## Rattus norvegicus Slc38a7 (Sodium-coupled neutral amino acid transporter 7) [Q6JWR2]

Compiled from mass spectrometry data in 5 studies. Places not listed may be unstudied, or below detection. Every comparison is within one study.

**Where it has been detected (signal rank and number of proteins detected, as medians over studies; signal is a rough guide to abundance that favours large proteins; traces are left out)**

NR8383 cells	rank 2800 of 6000 (1 study)
INS-1E cells	rank 4700 of 10000 (1 study)
kidney tubules	rank 3700 of 5900 (1 study)
bone marrow mesenchymal stromal cells	rank 4500 of 7300 (1 study)

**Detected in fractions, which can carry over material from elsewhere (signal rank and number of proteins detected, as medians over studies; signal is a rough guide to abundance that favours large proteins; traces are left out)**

INS-1E cells, membranes	rank 2600 of 9300 (1 study)

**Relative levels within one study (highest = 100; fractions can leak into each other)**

fractions of INS-1E cells: membranes 100, whole 41, nucleus 24

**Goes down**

7-day myotubes vs undifferentiated myoblasts, in membrane-enriched fraction of rat L6 myoblast cell line differentiated into myotubes: 1.6× (n=3)

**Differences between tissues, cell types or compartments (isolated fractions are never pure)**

membrane fraction vs total lysate, in Rattus norvegicus INS-1E cells: 2× higher (n=3)
nucleus vs total lysate, in Rattus norvegicus INS-1E cells: 1.7× lower (n=3)